# Cricetulus griseus LOC100757858, Glutathione S-transferase

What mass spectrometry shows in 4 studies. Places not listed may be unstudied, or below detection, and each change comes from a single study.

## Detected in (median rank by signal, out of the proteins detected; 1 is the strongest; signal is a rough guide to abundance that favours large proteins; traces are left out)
• CHO-K1 cells — rank 740 of 4400 (3 studies, 710 to 850)
• CHO-K1GS cells — rank 2800 of 4700 (1 study)

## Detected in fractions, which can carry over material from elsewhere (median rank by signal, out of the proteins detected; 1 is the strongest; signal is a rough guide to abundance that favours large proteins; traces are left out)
• CHO cells, culture medium — rank 260 of 1400 (1 study)

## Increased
• stationary phase (168 h) vs exponential growth phase (96 h), in non-antibody-producing CHO-K1GS cells grown in shake-flask culture: 1.9× (n=4)